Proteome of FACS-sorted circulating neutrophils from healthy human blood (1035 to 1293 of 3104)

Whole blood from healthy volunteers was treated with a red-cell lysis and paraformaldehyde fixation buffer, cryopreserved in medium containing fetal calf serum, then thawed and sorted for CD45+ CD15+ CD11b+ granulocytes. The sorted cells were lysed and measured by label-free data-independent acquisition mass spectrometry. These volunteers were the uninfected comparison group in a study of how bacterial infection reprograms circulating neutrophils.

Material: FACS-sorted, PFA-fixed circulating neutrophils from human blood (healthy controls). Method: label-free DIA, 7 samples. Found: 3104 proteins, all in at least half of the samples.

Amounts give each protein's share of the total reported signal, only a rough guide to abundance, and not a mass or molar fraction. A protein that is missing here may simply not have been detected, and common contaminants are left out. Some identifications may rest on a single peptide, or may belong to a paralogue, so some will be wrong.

1035. RPL3 [P39023]  33 ppm
1036. RPL18A [Q02543]  33 ppm
1037. F11R [Q9Y624]  33 ppm
1038. CNP [P09543]  32 ppm
1039. SERPINB10 [P48595]  32 ppm
1040. CEBPE [Q15744]  32 ppm
1041. SUCLA2 [Q9P2R7]  32 ppm
1042. CELF2 [O95319]  32 ppm
1043. IGHV3-30 [P01768]  32 ppm
1044. NDUFA9 [Q16795]  32 ppm
1045. PCYOX1L [Q8NBM8]  32 ppm
1046. SSR1 [P43307]  32 ppm
1047. ROCK1 [Q13464]  32 ppm
1048. RPL19 [P84098]  32 ppm
1049. WASHC4 [Q2M389]  32 ppm
1050. ARSA [P15289]  32 ppm
1051. RAB43 [Q86YS6]  32 ppm
1052. TLR2 [O60603]  32 ppm
1053. VAMP2 [P63027]  32 ppm
1054. YKT6 [O15498]  32 ppm
1055. RPL12 [P30050]  32 ppm
1056. LCP2 [Q13094]  32 ppm
1057. TPR [P12270]  32 ppm
1058. SF3B6 [Q9Y3B4]  32 ppm
1059. WBP2 [Q969T9]  32 ppm
1060. SRP9 [P49458]  32 ppm
1061. SEC63 [Q9UGP8]  32 ppm
1062. TM9SF3 [Q9HD45]  32 ppm
1063. SND1 [Q7KZF4]  32 ppm
1064. TCP1 [P17987]  32 ppm
1065. ITGA2B [P08514]  32 ppm
1066. TBC1D10C [Q8IV04]  32 ppm
1067. AGA [P20933]  31 ppm
1068. LILRA2 [Q8N149]  31 ppm
1069. FBL [P22087]  31 ppm
1070. PKN1 [Q16512]  31 ppm
1071. IL16 [Q14005]  31 ppm
1072. SNRPA1 [P09661]  31 ppm
1073. PIP4P1 [Q86T03]  31 ppm
1074. GLA [P06280]  31 ppm
1075. CAND1 [Q86VP6]  31 ppm
1076. ACAT2 [Q9BWD1]  31 ppm
1077. ATP6V0C [P27449]  31 ppm
1078. HNRNPH3 [P31942]  31 ppm
1079. STT3A [P46977]  31 ppm
1080. F9 [P00740]  31 ppm
1081. HSP90AB1 [P08238]  31 ppm
1082. VPS16 [Q9H269]  31 ppm
1083. SORD [Q00796]  31 ppm
1084. NDUFV1 [P49821]  31 ppm
1085. PITRM1 [Q5JRX3]  31 ppm
1086. UBE2I [P63279]  31 ppm
1087. AFM [P43652]  31 ppm
1088. ECI1 [P42126]  31 ppm
1089. DLAT [P10515]  31 ppm
1090. ABCB6 [Q9NP58]  30 ppm
1091. ILK [Q13418]  30 ppm
1092. SNRNP40 [Q96DI7]  30 ppm
1093. F10 [P00742]  30 ppm
1094. CHMP1B [Q7LBR1]  30 ppm
1095. VPS39 [Q96JC1]  30 ppm
1096. HNRNPLL [Q8WVV9]  30 ppm
1097. RPL11 [P62913]  30 ppm
1098. CCT4 [P50991]  30 ppm
1099. AP3D1 [O14617]  30 ppm
1100. BRD9 [Q9H8M2]  30 ppm
1101. TOM1 [O60784]  30 ppm
1102. PROS1 [P07225]  30 ppm
1103. PTBP3 [O95758]  30 ppm
1104. CPSF6 [Q16630]  30 ppm
1105. ATP11B [Q9Y2G3]  30 ppm
1106. HEBP1 [Q9NRV9]  30 ppm
1107. CSNK1A1 [P48729]  30 ppm
1108. EIF3A [Q14152]  30 ppm
1109. DKK3 [Q9UBP4]  30 ppm
1110. DYNLL1 [P63167]  30 ppm
1111. SRRT [Q9BXP5]  29 ppm
1112. HIP1 [O00291]  29 ppm
1113. TSPAN14 [Q8NG11]  29 ppm
1114. LST1 [O00453]  29 ppm
1115. FKBP8 [M0R2K9]  29 ppm
1116. KHDRBS3 [O75525]  29 ppm
1117. STXBP5 [Q5T5C0]  29 ppm
1118. HSDL2 [Q6YN16]  29 ppm
1119. PGRMC2 [O15173]  29 ppm
1120. HTATIP2 [Q9BUP3]  29 ppm
1121. FSCN1 [Q16658]  29 ppm
1122. ATP5ME [P56385]  29 ppm
1123. OSCAR [Q8IYS5]  29 ppm
1124. RTCB [Q9Y3I0]  29 ppm
1125. IGKV4-1 [P06312]  29 ppm
1126. MYO1E [Q12965]  29 ppm
1127. TSN [Q15631]  29 ppm
1128. THEMIS2 [Q5TEJ8]  29 ppm
1129. PACSIN2 [Q9UNF0]  29 ppm
1130. PRPF19 [Q9UMS4]  29 ppm
1131. RPL15 [P61313]  29 ppm
1132. SSBP1 [Q04837]  29 ppm
1133. CAPZA2 [P47755]  29 ppm
1134. SMARCA5 [O60264]  29 ppm
1135. CCT7 [Q99832]  29 ppm
1136. RPS21 [P63220]  29 ppm
1137. APOB [P04114]  29 ppm
1138. LSM2 [Q9Y333]  29 ppm
1139. IGFBP2 [P18065]  29 ppm
1140. TGM2 [P21980]  29 ppm
1141. LPCAT1 [Q8NF37]  29 ppm
1142. GNG7 [O60262]  29 ppm
1143. RBM39 [Q14498]  29 ppm
1144. SLC44A1 [Q8WWI5]  29 ppm
1145. CD300A [Q9UGN4]  29 ppm
1146. SERPIND1 [P05546]  29 ppm
1147. VKORC1 [Q9BQB6]  29 ppm
1148. ITPRIP [Q8IWB1]  29 ppm
1149. NUP93 [Q8N1F7]  29 ppm
1150. PTPRE [P23469]  29 ppm
1151. AGO3 [Q9H9G7]  28 ppm
1152. FLNB [O75369]  28 ppm
1153. GLRX3 [O76003]  28 ppm
1154. GLB1 [P16278]  28 ppm
1155. DDX3X [O00571]  28 ppm
1156. ALOX15 [P16050]  28 ppm
1157. NDUFS1 [P28331]  28 ppm
1158. TXNIP [Q9H3M7]  28 ppm
1159. BRK1 [Q8WUW1]  28 ppm
1160. AIFM1 [O95831]  28 ppm
1161. NCLN [Q969V3]  28 ppm
1162. VSIR [Q9H7M9]  28 ppm
1163. APOA2 [P02652]  28 ppm
1164. RPL28 [P46779]  28 ppm
1165. EMD [P50402]  28 ppm
1166. GOLGA7 [Q7Z5G4]  28 ppm
1167. C1R [P00736]  28 ppm
1168. FABP5 [Q01469]  28 ppm
1169. ARCN1 [P48444]  28 ppm
1170. PRPF40A [O75400]  28 ppm
1171. SRPRB [Q9Y5M8]  28 ppm
1172. RPL10 [P27635]  28 ppm
1173. XPO1 [O14980]  28 ppm
1174. SNX27 [Q96L92]  28 ppm
1175. RUVBL2 [Q9Y230]  28 ppm
1176. CLEC4D [Q8WXI8]  28 ppm
1177. PDHB [P11177]  27 ppm
1178. PICALM [Q13492]  27 ppm
1179. STAT3 [P40763]  27 ppm
1180. SNRPD1 [P62314]  27 ppm
1181. CD37 [P11049]  27 ppm
1182. DCTN2 [Q13561]  27 ppm
1183. CLINT1 [Q14677]  27 ppm
1184. SLC39A11 [Q8N1S5]  27 ppm
1185. CCT8 [P50990]  27 ppm
1186. CNPY2 [Q9Y2B0]  27 ppm
1187. C1QB [P02746]  27 ppm
1188. UGP2 [Q16851]  27 ppm
1189. C8A [P07357]  27 ppm
1190. SUCLG2 [Q96I99]  27 ppm
1191. PSME1 [Q06323]  27 ppm
1192. SERPINB6 [P35237]  27 ppm
1193. GSR [P00390]  27 ppm
1194. ARHGEF6 [Q15052]  27 ppm
1195. NME2 [P22392]  27 ppm
1196. PDPK1 [O15530]  27 ppm
1197. RABL6 [Q3YEC7]  27 ppm
1198. TMED4 [Q7Z7H5]  27 ppm
1199. AP1G1 [O43747]  27 ppm
1200. NRAS [P01111]  27 ppm
1201. SLC25A4 [P12235]  27 ppm
1202. DHX15 [O43143]  27 ppm
1203. ACAP1 [Q15027]  27 ppm
1204. CYB5B [O43169]  27 ppm
1205. ALDOC [P09972]  27 ppm
1206. MAP2K3 [P46734]  27 ppm
1207. CSGALNACT2 [Q8N6G5]  27 ppm
1208. TOR4A [Q9NXH8]  27 ppm
1209. NUDCD2 [Q8WVJ2]  27 ppm
1210. MTCH2 [Q9Y6C9]  27 ppm
1211. GRB2 [P62993]  26 ppm
1212. WDFY1 [Q8IWB7]  26 ppm
1213. BACC1 [Q8IXM2]  26 ppm
1214. DPP7 [Q9UHL4]  26 ppm
1215. IGHV3-74 [A0A0B4J1X5]  26 ppm
1216. TMT1A [Q9H8H3]  26 ppm
1217. RPS6KA3 [P51812]  26 ppm
1218. RPL10A [P62906]  26 ppm
1219. TST [Q16762]  26 ppm
1220. IGLV1-47 [P01700]  26 ppm
1221. ABHD10 [Q9NUJ1]  26 ppm
1222. CYB5R1 [Q9UHQ9]  26 ppm
1223. ACOT13 [Q9NPJ3]  26 ppm
1224. EIF3L [Q9Y262]  26 ppm
1225. RTCA [O00442]  26 ppm
1226. RPLP2 [P05387]  26 ppm
1227. MAPK14 [Q16539]  26 ppm
1228. HNRNPDL [O14979]  26 ppm
1229. P2RY13  26 ppm
1230. DTYMK [P23919]  26 ppm
1231. CFHR1 [Q03591]  26 ppm
1232. TMX3 [Q96JJ7]  26 ppm
1233. IGKV2D-28 [P01615]  26 ppm
1234. SIGLEC9 [Q9Y336]  26 ppm
1235. STOML2 [Q9UJZ1]  26 ppm
1236. SNX6 [Q9UNH7]  26 ppm
1237. GM2A [P17900]  26 ppm
1238. GLIPR1 [P48060]  26 ppm
1239. QKI [Q96PU8]  26 ppm
1240. STK38 [Q15208]  26 ppm
1241. LRRC57 [Q8N9N7]  26 ppm
1242. RPL32 [P62910]  26 ppm
1243. RASGRP2 [Q7LDG7]  26 ppm
1244. UFM1 [P61960]  26 ppm
1245. ATP5MK [Q96IX5]  26 ppm
1246. FKBP1A [P62942]  26 ppm
1247. HACD4 [Q5VWC8]  26 ppm
1248. C1QC [P02747]  26 ppm
1249. IKBIP [Q70UQ0]  26 ppm
1250. CST7 [O76096]  26 ppm
1251. APOD [P05090]  26 ppm
1252. BNIP2 [Q12982]  25 ppm
1253. FUCA1 [P04066]  25 ppm
1254. GMIP [Q9P107]  25 ppm
1255. TPI1 [P60174]  25 ppm
1256. RPS20 [P60866]  25 ppm
1257. ENTPD1 [P49961]  25 ppm
1258. ACP3 [P15309]  25 ppm
1259. SF3A2 [Q15428]  25 ppm
1260. CISD2 [Q8N5K1]  25 ppm
1261. TARDBP [Q13148]  25 ppm
1262. PRRC1 [Q96M27]  25 ppm
1263. SNRPB2 [P08579]  25 ppm
1264. GPR179 [Q6PRD1]  25 ppm
1265. STRBP [Q96SI9]  25 ppm
1266. PDS5B [Q9NTI5]  25 ppm
1267. NRF1 [Q16656]  25 ppm
1268. PSTPIP2 [Q9H939]  25 ppm
1269. LAT2 [Q9GZY6]  25 ppm
1270. GAA [P10253]  25 ppm
1271. PSMA5 [P28066]  25 ppm
1272. SH3KBP1 [Q96B97]  25 ppm
1273. TUBA8 [Q9NY65]  25 ppm
1274. CPSF7 [Q8N684]  25 ppm
1275. STX3 [Q13277]  25 ppm
1276. UROD [P06132]  25 ppm
1277. NRM [Q8IXM6]  25 ppm
1278. ATG3 [Q9NT62]  25 ppm
1279. ATP2B1 [P20020]  25 ppm
1280. WDR44 [Q5JSH3]  25 ppm
1281. PRPF38B [Q5VTL8]  25 ppm
1282. JCHAIN [P01591]  25 ppm
1283. SCAMP2 [O15127]  25 ppm
1284. BUB3 [O43684]  25 ppm
1285. SH3BGRL3 [Q9H299]  25 ppm
1286. TNPO1 [Q92973]  24 ppm
1287. CBLB [Q13191]  24 ppm
1288. TXNDC17 [Q9BRA2]  24 ppm
1289. NOMO1 [Q15155]  24 ppm
1290. UFL1 [O94874]  24 ppm
1291. CNIH4 [Q9P003]  24 ppm
1292. PARVG [Q9HBI0]  24 ppm
1293. ELMO2 [Q96JJ3]  24 ppm